HNRNPUL1 – Heteroous nuclear ribonucleoprotein U like 1, Felis catus

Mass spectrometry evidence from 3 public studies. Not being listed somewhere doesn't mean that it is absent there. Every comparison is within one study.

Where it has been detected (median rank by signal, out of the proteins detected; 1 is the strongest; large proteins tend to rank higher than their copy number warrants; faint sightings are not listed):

skeletal muscle	rank 670 of 2100 (1 study)
renal cortex	rank 1200 of 2600 (1 study)
renal medulla	rank 1400 of 2400 (1 study)
oocytes	rank 1800 of 3200 (1 study)